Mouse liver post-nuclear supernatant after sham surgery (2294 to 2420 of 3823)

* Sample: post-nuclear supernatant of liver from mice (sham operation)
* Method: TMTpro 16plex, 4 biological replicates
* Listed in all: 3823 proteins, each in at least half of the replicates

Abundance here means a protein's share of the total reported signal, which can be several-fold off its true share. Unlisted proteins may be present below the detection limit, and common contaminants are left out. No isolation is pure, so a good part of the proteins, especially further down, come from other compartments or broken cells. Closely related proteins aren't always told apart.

{"Rank": 2294, "Gene": "Bckdha", "Protein": "2-oxoisovalerate dehydrogenase subunit alpha, mitochondrial", "Abundance (ppm)": 58}
{"Rank": 2295, "Gene": "Rhog", "Protein": "Rho-related GTP-binding protein RhoG", "Abundance (ppm)": 58}
{"Rank": 2296, "Gene": "Prpsap2", "Protein": "Phosphoribosyl pyrophosphate synthase-associated protein 2", "Abundance (ppm)": 58}
{"Rank": 2297, "Gene": "Agfg1", "Protein": "Arf-GAP domain and FG repeat-containing protein 1", "Abundance (ppm)": 58}
{"Rank": 2298, "Gene": "Fbxo22", "Protein": "F-box only protein 22", "Abundance (ppm)": 58}
{"Rank": 2299, "Gene": "Gbp2", "Protein": "Guanylate-binding protein 2", "Abundance (ppm)": 58}
{"Rank": 2300, "Gene": "Nudcd2", "Protein": "NudC domain-containing protein 2", "Abundance (ppm)": 58}
{"Rank": 2301, "Gene": "Naglu", "Protein": "Alpha-N-acetylglucosaminidase", "Abundance (ppm)": 58}
{"Rank": 2302, "Gene": "Cyp4a10", "Protein": "Cytochrome P450 4A10", "Abundance (ppm)": 58}
{"Rank": 2303, "Gene": "Rilp", "Protein": "Rab-interacting lysosomal protein", "Abundance (ppm)": 58}
{"Rank": 2304, "Gene": "Mtss1", "Protein": "Protein MTSS 1", "Abundance (ppm)": 58}
{"Rank": 2305, "Gene": "Hsd17b6", "Protein": "17-beta-hydroxysteroid dehydrogenase type 6", "Abundance (ppm)": 57}
{"Rank": 2306, "Gene": "Zmat2", "Protein": "Zinc finger matrin-type protein 2", "Abundance (ppm)": 57}
{"Rank": 2307, "Gene": "Pon2", "Protein": "Serum paraoxonase/arylesterase 2", "Abundance (ppm)": 57}
{"Rank": 2308, "Gene": "Akr1b8", "Protein": "Aldose reductase-related protein 2", "Abundance (ppm)": 57}
{"Rank": 2309, "Gene": "Sra1", "Protein": "Steroid receptor RNA activator 1", "Abundance (ppm)": 57}
{"Rank": 2310, "Gene": "Mavs", "Protein": "Mitochondrial antiviral-signaling protein", "Abundance (ppm)": 57}
{"Rank": 2311, "Gene": "Gtf2f1", "Protein": "General transcription factor IIF subunit 1", "Abundance (ppm)": 57}
{"Rank": 2312, "Gene": "Tapbpl", "Protein": "Tapasin-related protein", "Abundance (ppm)": 57}
{"Rank": 2313, "Gene": "Fam98a", "Protein": "Protein FAM98A", "Abundance (ppm)": 57}
{"Rank": 2314, "Gene": "Parp4", "Protein": "Protein mono-ADP-ribosyltransferase PARP4", "Abundance (ppm)": 57}
{"Rank": 2315, "Gene": "Reep5", "Protein": "Receptor expression-enhancing protein 5", "Abundance (ppm)": 57}
{"Rank": 2316, "Gene": "Psmb10", "Protein": "Proteasome subunit beta type-10", "Abundance (ppm)": 57}
{"Rank": 2317, "Gene": "Gbp7", "Protein": "Guanylate-binding protein 7", "Abundance (ppm)": 57}
{"Rank": 2318, "Gene": "Ttll12", "Protein": "Tubulin--tyrosine ligase-like protein 12", "Abundance (ppm)": 57}
{"Rank": 2319, "Gene": "Bin2", "Protein": "Bridging integrator 2", "Abundance (ppm)": 57}
{"Rank": 2320, "Gene": "Tlcd2", "Protein": "TLC domain-containing protein 2", "Abundance (ppm)": 56}
{"Rank": 2321, "Gene": "Aifm2", "Protein": "Ferroptosis suppressor protein 1", "Abundance (ppm)": 56}
{"Rank": 2322, "Gene": "Atp6v1h", "Protein": "V-type proton ATPase subunit H", "Abundance (ppm)": 56}
{"Rank": 2323, "Gene": "Aqr", "Protein": "RNA helicase aquarius", "Abundance (ppm)": 56}
{"Rank": 2324, "Gene": "Washc4", "Protein": "WASH complex subunit 4", "Abundance (ppm)": 56}
{"Rank": 2325, "Gene": "Zmpste24", "Protein": "CAAX prenyl protease 1 homolog", "Abundance (ppm)": 56}
{"Rank": 2326, "Gene": "Rala", "Protein": "Ras-related protein Ral-A", "Abundance (ppm)": 56}
{"Rank": 2327, "Gene": "Lsm4", "Protein": "U6 snRNA-associated Sm-like protein LSm4", "Abundance (ppm)": 56}
{"Rank": 2328, "Gene": "Abi1", "Protein": "Abl interactor 1", "Abundance (ppm)": 56}
{"Rank": 2329, "Gene": "Anp32b", "Protein": "Acidic leucine-rich nuclear phosphoprotein 32 family member B", "Abundance (ppm)": 56}
{"Rank": 2330, "Gene": "Hmox2", "Protein": "Heme oxygenase 2", "Abundance (ppm)": 56}
{"Rank": 2331, "Gene": "Ppa2", "Protein": "Inorganic pyrophosphatase 2, mitochondrial", "Abundance (ppm)": 56}
{"Rank": 2332, "Gene": "H2az1", "Protein": "Histone H2A.Z", "Abundance (ppm)": 56}
{"Rank": 2333, "Gene": "Cdk6", "Protein": "Cyclin-dependent kinase 6", "Abundance (ppm)": 56}
{"Rank": 2334, "Gene": "Arfip1", "Protein": "Arfaptin-1", "Abundance (ppm)": 56}
{"Rank": 2335, "Gene": "Bola2", "Protein": "BolA-like protein 2", "Abundance (ppm)": 56}
{"Rank": 2336, "Gene": "Lims2", "Protein": "LIM and senescent cell antigen-like-containing domain protein 2", "Abundance (ppm)": 56}
{"Rank": 2337, "Gene": "Prelp", "Protein": "Prolargin", "Abundance (ppm)": 55}
{"Rank": 2338, "Gene": "Mat2b", "Protein": "Methionine adenosyltransferase 2 subunit beta", "Abundance (ppm)": 55}
{"Rank": 2339, "Gene": "Rpa1", "Protein": "Replication protein A 70 kDa DNA-binding subunit", "Abundance (ppm)": 55}
{"Rank": 2340, "Gene": "Tpd52", "Protein": "Tumor protein D52", "Abundance (ppm)": 55}
{"Rank": 2341, "Gene": "Top3b", "Protein": "DNA topoisomerase 3-beta-1", "Abundance (ppm)": 55}
{"Rank": 2342, "Gene": "Ppfibp1", "Protein": "Liprin-beta-1", "Abundance (ppm)": 55}
{"Rank": 2343, "Gene": "Pxn", "Protein": "Paxillin", "Abundance (ppm)": 55}
{"Rank": 2344, "Gene": "Ctdp1", "Protein": "RNA polymerase II subunit A C-terminal domain phosphatase", "Abundance (ppm)": 55}
{"Rank": 2345, "Gene": "Fxr2", "Protein": "RNA-binding protein FXR2", "Abundance (ppm)": 55}
{"Rank": 2346, "Gene": "Esyt2", "Protein": "Extended synaptotagmin-2", "Abundance (ppm)": 55}
{"Rank": 2347, "Gene": "Asgr2", "Protein": "Asialoglycoprotein receptor 2", "Abundance (ppm)": 55}
{"Rank": 2348, "Gene": "Rasip1", "Protein": "Ras-interacting protein 1", "Abundance (ppm)": 55}
{"Rank": 2349, "Gene": "Rab3gap2", "Protein": "Rab3 GTPase-activating protein non-catalytic subunit", "Abundance (ppm)": 55}
{"Rank": 2350, "Gene": "Thumpd3", "Protein": "tRNA (guanine(6)-N(2))-methyltransferase THUMP3", "Abundance (ppm)": 55}
{"Rank": 2351, "Gene": "Apol9b", "Protein": "Apolipoprotein L 9b", "Abundance (ppm)": 55}
{"Rank": 2352, "Gene": "Parp14", "Protein": "Protein mono-ADP-ribosyltransferase PARP14", "Abundance (ppm)": 55}
{"Rank": 2353, "Gene": "Dusp3", "Protein": "Dual specificity protein phosphatase 3", "Abundance (ppm)": 55}
{"Rank": 2354, "Gene": "Plin5", "Protein": "Perilipin-5", "Abundance (ppm)": 55}
{"Rank": 2355, "Gene": "Trim65", "Protein": "E3 ubiquitin-protein ligase TRIM65", "Abundance (ppm)": 55}
{"Rank": 2356, "Gene": "Larp1b", "Protein": "La ribonucleoprotein 1B", "Abundance (ppm)": 55}
{"Rank": 2357, "Gene": "Ikbkb", "Protein": "Inhibitor of nuclear factor kappa-B kinase subunit beta", "Abundance (ppm)": 55}
{"Rank": 2358, "Gene": "Ccdc43", "Protein": "Coiled-coil domain-containing protein 43", "Abundance (ppm)": 54}
{"Rank": 2359, "Gene": "Epb41l5", "Protein": "Band 4.1-like protein 5", "Abundance (ppm)": 54}
{"Rank": 2360, "Gene": "Gamt", "Protein": "Guanidinoacetate N-methyltransferase", "Abundance (ppm)": 54}
{"Rank": 2361, "Gene": "Agfg2", "Protein": "Arf-GAP domain and FG repeat-containing protein 2", "Abundance (ppm)": 54}
{"Rank": 2362, "Gene": "Wdtc1", "Protein": "WD and tetratricopeptide repeats protein 1", "Abundance (ppm)": 54}
{"Rank": 2363, "Gene": "Fmr1", "Protein": "Fragile X messenger ribonucleoprotein 1", "Abundance (ppm)": 54}
{"Rank": 2364, "Gene": "Ugt1a6b", "Protein": "UDP-glucuronosyltransferase", "Abundance (ppm)": 54}
{"Rank": 2365, "Gene": "Nisch", "Protein": "Nischarin", "Abundance (ppm)": 54}
{"Rank": 2366, "Gene": "Tfam", "Protein": "Transcription factor A, mitochondrial", "Abundance (ppm)": 54}
{"Rank": 2367, "Gene": "Arf3", "Protein": "ADP-ribosylation factor 3", "Abundance (ppm)": 54}
{"Rank": 2368, "Gene": "Elob", "Protein": "Elongin-B", "Abundance (ppm)": 54}
{"Rank": 2369, "Gene": "Cirbp", "Protein": "Cold-inducible RNA-binding protein", "Abundance (ppm)": 54}
{"Rank": 2370, "Gene": "Nubp1", "Protein": "Cytosolic Fe-S cluster assembly factor NUBP1", "Abundance (ppm)": 54}
{"Rank": 2371, "Gene": "Ccdc12", "Protein": "Coiled-coil domain-containing protein 12", "Abundance (ppm)": 54}
{"Rank": 2372, "Gene": "Ppp2r5a", "Protein": "Serine/threonine-protein phosphatase 2A 56 kDa regulatory subunit alpha isoform", "Abundance (ppm)": 54}
{"Rank": 2373, "Gene": "Trip10", "Protein": "Cdc42-interacting protein 4", "Abundance (ppm)": 54}
{"Rank": 2374, "Gene": "Carnmt1", "Protein": "Carnosine N-methyltransferase", "Abundance (ppm)": 54}
{"Rank": 2375, "Gene": "Gnl1", "Protein": "Guanine nucleotide-binding protein-like 1", "Abundance (ppm)": 53}
{"Rank": 2376, "Gene": "Prpf39", "Protein": "Pre-mRNA-processing factor 39", "Abundance (ppm)": 53}
{"Rank": 2377, "Gene": "Bsdc1", "Protein": "BSD domain-containing protein 1", "Abundance (ppm)": 53}
{"Rank": 2378, "Gene": "Aven", "Protein": "Cell death regulator Aven", "Abundance (ppm)": 53}
{"Rank": 2379, "Gene": "Ptprd", "Protein": "Receptor-type tyrosine-protein phosphatase delta", "Abundance (ppm)": 53}
{"Rank": 2380, "Gene": "Psmf1", "Protein": "Proteasome inhibitor PI31 subunit", "Abundance (ppm)": 53}
{"Rank": 2381, "Gene": "F5", "Protein": "Coagulation factor V", "Abundance (ppm)": 53}
{"Rank": 2382, "Gene": "Bdh2", "Protein": "Dehydrogenase/reductase SDR family member 6", "Abundance (ppm)": 53}
{"Rank": 2383, "Gene": "Camk2d", "Protein": "Calcium/calmodulin-dependent protein kinase type II subunit delta", "Abundance (ppm)": 53}
{"Rank": 2384, "Gene": "Akt1s1", "Protein": "Proline-rich AKT1 substrate 1", "Abundance (ppm)": 53}
{"Rank": 2385, "Gene": "Sgpp1", "Protein": "Sphingosine-1-phosphate phosphatase 1", "Abundance (ppm)": 53}
{"Rank": 2386, "Gene": "Twf2", "Protein": "Twinfilin-2", "Abundance (ppm)": 53}
{"Rank": 2387, "Gene": "Vasp", "Protein": "Vasodilator-stimulated phosphoprotein", "Abundance (ppm)": 53}
{"Rank": 2388, "Gene": "Pde2a", "Protein": "cGMP-dependent 3',5'-cyclic phosphodiesterase", "Abundance (ppm)": 53}
{"Rank": 2389, "Gene": "Stambp", "Protein": "STAM-binding protein", "Abundance (ppm)": 53}
{"Rank": 2390, "Gene": "Cpsf2", "Protein": "Cleavage and polyadenylation specificity factor subunit 2", "Abundance (ppm)": 52}
{"Rank": 2391, "Gene": "Dnajb2", "Protein": "DnaJ homolog subfamily B member 2", "Abundance (ppm)": 52}
{"Rank": 2392, "Gene": "Commd2", "Protein": "COMM domain-containing protein 2", "Abundance (ppm)": 52}
{"Rank": 2393, "Gene": "Chkb", "Protein": "Choline/ethanolamine kinase", "Abundance (ppm)": 52}
{"Rank": 2394, "Gene": "Mpp1", "Protein": "55 kDa erythrocyte membrane protein", "Abundance (ppm)": 52}
{"Rank": 2395, "Gene": "Rtn3", "Protein": "Reticulon-3", "Abundance (ppm)": 52}
{"Rank": 2396, "Gene": "Dock7", "Protein": "Dedicator of cytokinesis protein 7", "Abundance (ppm)": 52}
{"Rank": 2397, "Gene": "Ube4b", "Protein": "Ubiquitin conjugation factor E4 B", "Abundance (ppm)": 52}
{"Rank": 2398, "Gene": "Rnf20", "Protein": "E3 ubiquitin-protein ligase BRE1A", "Abundance (ppm)": 52}
{"Rank": 2399, "Gene": "Hspb8", "Protein": "Heat shock protein beta-8", "Abundance (ppm)": 52}
{"Rank": 2400, "Gene": "Clptm1", "Protein": "Putative lipid scramblase CLPTM1", "Abundance (ppm)": 52}
{"Rank": 2401, "Gene": "Pakap", "Protein": "PALM2-AKAP2 fusion protein", "Abundance (ppm)": 52}
{"Rank": 2402, "Gene": "Prkra", "Protein": "Interferon-inducible double-stranded RNA-dependent protein kinase activator A", "Abundance (ppm)": 52}
{"Rank": 2403, "Gene": "Nsdhl", "Protein": "Sterol-4-alpha-carboxylate 3-dehydrogenase, decarboxylating", "Abundance (ppm)": 52}
{"Rank": 2404, "Gene": "Stab1", "Protein": "Stabilin-1", "Abundance (ppm)": 52}
{"Rank": 2405, "Gene": "Babam2", "Protein": "BRISC and BRCA1-A complex member 2", "Abundance (ppm)": 52}
{"Rank": 2406, "Gene": "Cog7", "Protein": "Conserved oligomeric Golgi complex subunit 7", "Abundance (ppm)": 52}
{"Rank": 2407, "Gene": "Rabgef1", "Protein": "Rab5 GDP/GTP exchange factor", "Abundance (ppm)": 52}
{"Rank": 2408, "Gene": "Mt2", "Protein": "Metallothionein-2", "Abundance (ppm)": 52}
{"Rank": 2409, "Gene": "Sat2", "Protein": "Thialysine N-epsilon-acetyltransferase", "Abundance (ppm)": 52}
{"Rank": 2410, "Gene": "Washc1", "Protein": "WASH complex subunit 1", "Abundance (ppm)": 52}
{"Rank": 2411, "Gene": "Pqbp1", "Protein": "Polyglutamine-binding protein 1", "Abundance (ppm)": 52}
{"Rank": 2412, "Gene": "Lims1", "Protein": "LIM and senescent cell antigen-like-containing domain protein 1", "Abundance (ppm)": 52}
{"Rank": 2413, "Gene": "Tmx2", "Protein": "Thioredoxin-related transmembrane protein 2", "Abundance (ppm)": 52}
{"Rank": 2414, "Gene": "Wdr11", "Protein": "WD repeat-containing protein 11", "Abundance (ppm)": 52}
{"Rank": 2415, "Gene": "Arhgef10l", "Protein": "Rho guanine nucleotide exchange factor 10-like protein", "Abundance (ppm)": 51}
{"Rank": 2416, "Gene": "Camp", "Protein": "Cathelicidin antimicrobial peptide", "Abundance (ppm)": 51}
{"Rank": 2417, "Gene": "Ppp4r3a", "Protein": "Serine/threonine-protein phosphatase 4 regulatory subunit 3A", "Abundance (ppm)": 51}
{"Rank": 2418, "Gene": "Gstm4", "Protein": "Glutathione S-transferase Mu 4", "Abundance (ppm)": 51}
{"Rank": 2419, "Gene": "Septin10", "Protein": "Septin-10", "Abundance (ppm)": 51}
{"Rank": 2420, "Gene": "Gnb2", "Protein": "Guanine nucleotide-binding protein G(I)/G(S)/G(T) subunit beta-2", "Abundance (ppm)": 51}